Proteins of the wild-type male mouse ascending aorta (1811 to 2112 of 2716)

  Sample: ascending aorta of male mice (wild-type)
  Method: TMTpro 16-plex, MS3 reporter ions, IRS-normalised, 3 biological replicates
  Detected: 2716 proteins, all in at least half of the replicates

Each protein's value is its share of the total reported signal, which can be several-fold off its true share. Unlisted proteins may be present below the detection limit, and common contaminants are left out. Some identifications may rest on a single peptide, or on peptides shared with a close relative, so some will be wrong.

rank	gene name	protein name	share (ppm)
1811	Srsf3	Serine/arginine-rich splicing factor 3	24
1812	Diaph1	Protein diaphanous homolog 1	24
1813	Nup205	Nucleoporin 205	24
1814	Plpp3	Phospholipid phosphatase 3	24
1815	Vps4b	Vacuolar protein sorting-associated protein 4B	23
1816	Mta1	Metastasis-associated protein MTA1	23
1817	Cstb	Cystatin-B	23
1818	Lancl2	LanC-like protein 2	23
1819	Tpsb2	Tryptase beta-2	23
1820	Pals2	Protein PALS2	23
1821	Serpina1e	Alpha-1-antitrypsin 1-5	23
1822	Gstm7	Glutathione S-transferase Mu 7	23
1823	Samhd1	Deoxynucleoside triphosphate triphosphohydrolase SAMHD1	23
1824	Akr7a2	Aflatoxin B1 aldehyde reductase member 2	23
1825	Setd7	Histone-lysine N-methyltransferase SETD7	23
1826	Acaca	Acetyl-CoA carboxylase 1	23
1827	Hmgcl	Hydroxymethylglutaryl-CoA lyase, mitochondrial	23
1828	Xrcc5	X-ray repair cross-complementing protein 5	23
1829	Gask1b	Golgi-associated kinase 1B	23
1830	Napa	Alpha-soluble NSF attachment protein	23
1831	Scara3	Scavenger receptor class A member 3	23
1832	Asap2	Arf-GAP with SH3 domain, ANK repeat and PH domain-containing protein 2	23
1833	Oxsr1	Serine/threonine-protein kinase OSR1	23
1834	Tfg	TFG protein	23
1835	Lamb1	Laminin subunit beta-1	23
1836	Srpra	Signal recognition particle receptor subunit alpha	23
1837	H3c1	Histone H3.1	23
1838	Vps13c	Intermembrane lipid transfer protein VPS13C	23
1839	Dpp4	Dipeptidyl peptidase 4	22
1840	Sfrp2	Secreted frizzled-related protein 2	22
1841	Kdelr3	ER lumen protein-retaining receptor 3	22
1842	Thbd	Thrombomodulin	22
1843	Prkacb	cAMP-dependent protein kinase catalytic subunit beta	22
1844	Adam10	Disintegrin and metalloproteinase domain-containing protein 10	22
1845	Cbr4	3-oxoacyl-[acyl-carrier-protein] reductase	22
1846	Ndufs5	NADH dehydrogenase [ubiquinone] iron-sulfur protein 5	22
1847	Cfb	Complement factor B	22
1848	Eif4e	Eukaryotic translation initiation factor 4E	22
1849	Acbd3	Golgi resident protein GCP60	22
1850	Scara5	Scavenger receptor class A member 5	22
1851	Ptgfrn	Prostaglandin F2 receptor negative regulator	22
1852	Stoml2	Stomatin-like protein 2, mitochondrial	22
1853	Sirt2	NAD-dependent protein deacetylase sirtuin-2	22
1854	Ncstn	Nicastrin	22
1855	Q8C3W1	Uncharacterized protein C1orf198 homolog	22
1856	Phldb1	Pleckstrin homology-like domain family B member 1	22
1857	Dad1	Dolichyl-diphosphooligosaccharide--protein glycosyltransferase subunit DAD1	22
1858	Cisd2	CDGSH iron-sulfur domain-containing protein 2	22
1859	Bckdha	2-oxoisovalerate dehydrogenase subunit alpha, mitochondrial	22
1860	Nit2	Omega-amidase NIT2	22
1861	Snf8	Vacuolar-sorting protein SNF8	22
1862	Ppif	Peptidyl-prolyl cis-trans isomerase F, mitochondrial	22
1863	Mapk3	Mitogen-activated protein kinase 3	22
1864	Exoc7	Exocyst complex component 7	22
1865	Gar1	H/ACA ribonucleoprotein complex subunit 1	22
1866	Kras	GTPase KRas	22
1867	Hdac1	Histone deacetylase 1	22
1868	Gmds	GDP-mannose 4,6 dehydratase	22
1869	Hip1r	Huntingtin-interacting protein 1-related protein	22
1870	Fkbp3	Peptidyl-prolyl cis-trans isomerase FKBP3	21
1871	Colec12	Collectin-12	21
1872	Adsl	Adenylosuccinate lyase	21
1873	Chmp2b	Charged multivesicular body protein 2b	21
1874	Ptprz1	Receptor-type tyrosine-protein phosphatase zeta	21
1875	Nek7	Serine/threonine-protein kinase Nek7	21
1876	Cul5	Cullin-5	21
1877	Prkca	Protein kinase C alpha type	21
1878	Pin1	Peptidyl-prolyl cis-trans isomerase NIMA-interacting 1	21
1879	Mtrex	Exosome RNA helicase MTR4	21
1880	Ahsa1	Activator of 90 kDa heat shock protein ATPase homolog 1	21
1881	Gmps	GMP synthase [glutamine-hydrolyzing]	21
1882	Pygl	Glycogen phosphorylase, liver form	21
1883	P3h1	Prolyl 3-hydroxylase 1	21
1884	Anp32b	Acidic leucine-rich nuclear phosphoprotein 32 family member B	21
1885	Hexb	Beta-hexosaminidase subunit beta	21
1886	Sptbn4	Spectrin beta chain	21
1887	Gbf1	Golgi-specific brefeldin A-resistance guanine nucleotide exchange factor 1	21
1888	Thbs3	Thrombospondin-3	21
1889	Ptrh2	Peptidyl-tRNA hydrolase 2, mitochondrial	21
1890	Ndufv2	NADH dehydrogenase [ubiquinone] flavoprotein 2, mitochondrial	21
1891	Myo9b	Unconventional myosin-IXb	21
1892	Csnk2a2	Casein kinase II subunit alpha'	21
1893	Smpdl3b	Acid sphingomyelinase-like phosphodiesterase 3b	21
1894	Dnajc13	DnaJ heat shock protein family (Hsp40) member C13	21
1895	Pabpn1	Polyadenylate-binding protein 2	21
1896	Gss	Glutathione synthetase	21
1897	Chmp3	Charged multivesicular body protein 3	21
1898	Fbxo30	F-box only protein 30	21
1899	Snx2	Sorting nexin-2	21
1900	Mbl2	Mannose-binding protein C	21
1901	Thy1	Thy-1 membrane glycoprotein	21
1902	Ccdc22	Coiled-coil domain-containing protein 22	21
1903	Tomm20	Mitochondrial import receptor subunit TOM20 homolog	21
1904	Glo1	Lactoylglutathione lyase	20
1905	Hmgn2	Non-histone chromosomal protein HMG-17	20
1906	Srsf4	Serine/arginine-rich splicing factor 4	20
1907	Psmd9	26S proteasome non-ATPase regulatory subunit 9	20
1908	Dnajc19	Mitochondrial import inner membrane translocase subunit TIM14	20
1909	Nup133	Nuclear pore complex protein Nup133	20
1910	Rps6ka3	Ribosomal protein S6 kinase alpha-3	20
1911	Glrx	Glutaredoxin-1	20
1912	Gtf2i	General transcription factor II-I	20
1913	Srsf2	Serine/arginine-rich splicing factor 2	20
1914	Srsf6	Serine/arginine-rich splicing factor 6	20
1915	Adrm1	Proteasomal ubiquitin receptor ADRM1	20
1916	Dkc1	H/ACA ribonucleoprotein complex subunit DKC1	20
1917	Kpna3	Importin subunit alpha-4	20
1918	Pkn1	Serine/threonine-protein kinase N1	20
1919	Ccdc80	Coiled-coil domain-containing protein 80	20
1920	G3bp1	Ras GTPase-activating protein-binding protein 1	20
1921	Exosc5	Exosome complex component RRP46	20
1922	Eif4h	Eukaryotic translation initiation factor 4H	20
1923	Itm2b	Integral membrane protein 2B	20
1924	Hnrnpll	Heterogeneous nuclear ribonucleoprotein L-like	20
1925	Got1	Aspartate aminotransferase, cytoplasmic	20
1926	Thyn1	Thymocyte nuclear protein 1	20
1927	Dnajc5	DnaJ homolog subfamily C member 5	20
1928	Trappc4	Trafficking protein particle complex subunit 4	20
1929	Emc4	ER membrane protein complex subunit 4	20
1930	Pdia5	Protein disulfide-isomerase A5	20
1931	Ppp2r5c	Serine/threonine-protein phosphatase 2A 56 kDa regulatory subunit gamma isoform	20
1932	Csnk2b	Casein kinase II subunit beta	20
1933	Chmp1a	Charged multivesicular body protein 1a	20
1934	Ilvbl	2-hydroxyacyl-CoA lyase 2	20
1935	Cnbp	CCHC-type zinc finger nucleic acid binding protein	19
1936	Lnpk	Endoplasmic reticulum junction formation protein lunapark	19
1937	Arl8a	ADP-ribosylation factor-like protein 8A	19
1938	Dnajb5	DnaJ homolog subfamily B member 5	19
1939	Slc8a2	Sodium/calcium exchanger 2	19
1940	Mgp	Matrix Gla protein	19
1941	Arf2	ADP-ribosylation factor 2	19
1942	Eefsec	Selenocysteine-specific elongation factor	19
1943	Atp2b1	Plasma membrane calcium-transporting ATPase 1	19
1944	Fahd2a	Oxaloacetate tautomerase Fahd2a, mitochondrial	19
1945	S100a13	Protein S100-A13	19
1946	Xrn2	5'-3' exoribonuclease 2	19
1947	Ndufa5	NADH dehydrogenase [ubiquinone] 1 alpha subcomplex subunit 5	19
1948	Rtn2	Reticulon-2	19
1949	Acsl4	Long-chain-fatty-acid--CoA ligase 4	19
1950	Tmppe	Transmembrane protein with metallophosphoesterase domain	19
1951	Rcc2	Protein RCC2	19
1952	Arhgef25	Rho guanine nucleotide exchange factor 25	19
1953	Rusf1	RUS family member 1	19
1954	Cdc42bpa	Serine/threonine-protein kinase MRCK alpha	19
1955	Fam98a	Protein FAM98A	19
1956	Ppa2	Inorganic pyrophosphatase 2, mitochondrial	19
1957	Polr2b	DNA-directed RNA polymerase II subunit RPB2	19
1958	Cul4a	Cullin-4A	19
1959	Ube2i	SUMO-conjugating enzyme UBC9	19
1960	Prkaca	cAMP-dependent protein kinase catalytic subunit alpha	19
1961	Pabpc4	Polyadenylate-binding protein	19
1962	Myo6	Unconventional myosin-VI	19
1963	Cog1	Conserved oligomeric Golgi complex subunit 1	18
1964	Ank2	Ankyrin-2	18
1965	Sin3a	Paired amphipathic helix protein Sin3a	18
1966	Rangap1	Ran GTPase-activating protein 1	18
1967	Stk39	STE20/SPS1-related proline-alanine-rich protein kinase	18
1968	Tmx2	Thioredoxin-related transmembrane protein 2	18
1969	Ctsh	Pro-cathepsin H	18
1970	Echdc2	Enoyl-CoA hydratase domain-containing protein 2, mitochondrial	18
1971	Rmdn1	Regulator of microtubule dynamics protein 1	18
1972	Dnajc8	DnaJ homolog subfamily C member 8	18
1973	F3	Tissue factor	18
1974	Abcf2	ATP-binding cassette sub-family F member 2	18
1975	Tollip	Toll-interacting protein	18
1976	Kif1c	Kinesin-like protein KIF1C	18
1977	Farsa	Phenylalanine--tRNA ligase alpha subunit	18
1978	Adpgk	ADP-dependent glucokinase	18
1979	Arhgef10l	Rho guanine nucleotide exchange factor 10-like protein	18
1980	Xpr1	Solute carrier family 53 member 1	18
1981	Sgpl1	Sphingosine-1-phosphate lyase 1	18
1982	Rab8b	Ras-related protein Rab-8B	18
1983	Camk1	Calcium/calmodulin-dependent protein kinase type 1	18
1984	Antxr2	Anthrax toxin receptor 2	18
1985	Sar1b	Small COPII coat GTPase SAR1B	18
1986	Map7d1	MAP7 domain-containing protein 1	18
1987	Bles03	UPF0696 protein C11orf68 homolog	18
1988	Eif2s2	Eukaryotic translation initiation factor 2 subunit 2	18
1989	Nrbp1	Nuclear receptor-binding protein	18
1990	Ctsa	Lysosomal protective protein	18
1991	Cdipt	CDP-diacylglycerol--inositol 3-phosphatidyltransferase	18
1992	Slc9a1	Sodium/hydrogen exchanger 1	18
1993	Acot2	Acyl-coenzyme A thioesterase 2, mitochondrial	18
1994	Icam2	Intercellular adhesion molecule 2	18
1995	Glyr1	Cytokine-like nuclear factor N-PAC	18
1996	Tom1l2	TOM1-like protein 2	17
1997	Ubap2l	Ubiquitin-associated protein 2-like	17
1998	Serpina1d	Alpha-1-antitrypsin 1-4	17
1999	Acot13	Acyl-coenzyme A thioesterase 13	17
2000	Msrb3	Methionine-R-sulfoxide reductase B3, mitochondrial	17
2001	Srp68	Signal recognition particle subunit SRP68	17
2002	Nup155	Nuclear pore complex protein Nup155	17
2003	Tubal3	Tubulin alpha chain-like 3	17
2004	Sh3bgrl	Adapter Sh3bgrl	17
2005	Srm	Spermidine synthase	17
2006	Hagh	Hydroxyacylglutathione hydrolase, mitochondrial	17
2007	Ghitm	Growth hormone-inducible transmembrane protein	17
2008	Cuedc1	CUE domain-containing protein 1	17
2009	Ctnna3	Catenin alpha-3	17
2010	Ablim1	Actin-binding LIM protein 1	17
2011	Map3k5	Mitogen-activated protein kinase kinase kinase 5	17
2012	Txnl1	Thioredoxin-like protein 1	17
2013	Nt5e	5'-nucleotidase	17
2014	Prkab2	5'-AMP-activated protein kinase subunit beta-2	17
2015	Mxra8	Matrix remodeling-associated protein 8	17
2016	Dlg1	Disks large homolog 1	17
2017	Saa4	Serum amyloid A-4 protein	17
2018	Tnpo2	Transportin-2	17
2019	Dnajc1	DnaJ homolog subfamily C member 1	17
2020	Fam20b	Glycosaminoglycan xylosylkinase	17
2021	Gp5	Platelet glycoprotein V	17
2022	Scamp1	Secretory carrier-associated membrane protein 1	17
2023	Ccdc141	Coiled-coil domain-containing protein 141	17
2024	Asap1	Arf-GAP with SH3 domain, ANK repeat and PH domain-containing protein 1	17
2025	Npepl1	Probable aminopeptidase NPEPL1	17
2026	Fcgrt	IgG receptor FcRn large subunit p51	16
2027	Ppp6c	Serine/threonine-protein phosphatase 6 catalytic subunit	16
2028	Dazap1	DAZ-associated protein 1	16
2029	Gm15013	40S ribosomal protein S4	16
2030	Plod3	Multifunctional procollagen lysine hydroxylase and glycosyltransferase LH3	16
2031	Bicd2	Protein bicaudal D homolog 2	16
2032	Tusc3	Dolichyl-diphosphooligosaccharide--protein glycosyltransferase subunit TUSC3	16
2033	Urod	Uroporphyrinogen decarboxylase	16
2034	Nipsnap1	Protein NipSnap homolog 1	16
2035	Itih5	Inter-alpha-trypsin inhibitor heavy chain H5	16
2036	Gja1	Gap junction alpha-1 protein	16
2037	Ik	Protein Red	16
2038	Gabarap	Gamma-aminobutyric acid receptor-associated protein	16
2039	Ncln	BOS complex subunit NCLN	16
2040	Pon1	Serum paraoxonase/arylesterase 1	16
2041	Limd1	LIM domain-containing protein 1	16
2042	Atp6ap2	Renin receptor	16
2043	Fnta	Protein farnesyltransferase/geranylgeranyltransferase type-1 subunit alpha	16
2044	Serpinb8	Serpin B8	16
2045	Src	Proto-oncogene tyrosine-protein kinase Src	16
2046	Sdcbp	Syntenin-1	16
2047	Atp13a1	Endoplasmic reticulum transmembrane helix translocase	16
2048	Elob	Elongin-B	16
2049	Trim3	Tripartite motif-containing protein 3	16
2050	Itsn2	Intersectin-2	16
2051	Bub3	Mitotic checkpoint protein BUB3	16
2052	Mamdc2	MAM domain-containing protein 2	16
2053	Septin11	Septin-11	16
2054	Ppa1	Inorganic pyrophosphatase	16
2055	Ighv1-81	Immunoglobulin heavy variable 1-81	16
2056	Alyref	THO complex subunit 4	16
2057	Hrg	Histidine-rich glycoprotein	16
2058	Emc3	ER membrane protein complex subunit 3	16
2059	Hmgb2	High mobility group protein B2	16
2060	Ttll12	Tubulin--tyrosine ligase-like protein 12	16
2061	Ttc38	Tetratricopeptide repeat protein 38	16
2062	Rpl37	Large ribosomal subunit protein eL37	16
2063	Abhd11	sn-1-specific diacylglycerol lipase ABHD11	16
2064	Tprg1l	Tumor protein p63-regulated gene 1-like protein	16
2065	Mpz	Myelin protein P0	16
2066	Iqsec1	IQ motif and SEC7 domain-containing protein 1	16
2067	Rbfox2	RNA binding protein fox-1 homolog 2	16
2068	Slc25a10	Mitochondrial dicarboxylate carrier	15
2069	Yap1	Transcriptional coactivator YAP1	15
2070	Pcna	Proliferating cell nuclear antigen	15
2071	Ctbp1	C-terminal-binding protein 1	15
2072	Elp1	Elongator complex protein 1	15
2073	Cux1	Homeobox protein cut-like 1	15
2074	Ccdc93	Coiled-coil domain-containing protein 93	15
2075	Sema3c	Semaphorin-3C	15
2076	Ubp1	Upstream-binding protein 1	15
2077	Tfrc	Transferrin receptor protein 1	15
2078	Pmpca	Mitochondrial-processing peptidase subunit alpha	15
2079	Mat2a	S-adenosylmethionine synthase isoform type-2	15
2080	Nploc4	Nuclear protein localization protein 4 homolog	15
2081	Pank4	4'-phosphopantetheine phosphatase	15
2082	Crot	Peroxisomal carnitine O-octanoyltransferase	15
2083	Tial1	Nucleolysin TIAR	15
2084	Actr1b	Beta-centractin	15
2085	Dcakd	Dephospho-CoA kinase domain-containing protein	15
2086	Fam98b	Protein FAM98B	15
2087	Dbn1	Drebrin	15
2088	Kif13b	Kinesin family member 13B	15
2089	Acox1	Peroxisomal acyl-coenzyme A oxidase 1	15
2090	Tram1	Translocating chain-associated membrane protein 1	15
2091	Prpf6	Pre-mRNA-processing factor 6	15
2092	Scamp3	Secretory carrier-associated membrane protein 3	15
2093	Necap2	Adaptin ear-binding coat-associated protein 2	15
2094	Mapre2	Microtubule-associated protein RP/EB family member 2	15
2095	Myo15a	Unconventional myosin-XV	15
2096	Actl6a	Actin-like protein 6A	15
2097	Sfrp1	Secreted frizzled-related protein 1	15
2098	Arl2	ADP-ribosylation factor-like protein 2	15
2099	Ppp2r5e	Serine/threonine-protein phosphatase 2A 56 kDa regulatory subunit epsilon isoform	15
2100	Letmd1	LETM1 domain-containing protein 1	15
2101	Tmed3	Transmembrane emp24 domain-containing protein 3	15
2102	Serpine1	Plasminogen activator inhibitor 1	15
2103	Eppk1	Epiplakin	15
2104	Kpna4	Importin subunit alpha-3	15
2105	Spryd4	SPRY domain-containing protein 4	15
2106	Slc1a5	Neutral amino acid transporter B(0)	15
2107	Smu1	WD40 repeat-containing protein SMU1	15
2108	Fsip2	Fibrous sheath-interacting protein 2	15
2109	Prpf31	U4/U6 small nuclear ribonucleoprotein Prp31	15
2110	Ccdc102a	Coiled-coil domain-containing protein 102A	15
2111	Cstf3	Cleavage stimulation factor subunit 3	15
2112	Hmgn1	Non-histone chromosomal protein HMG-14	14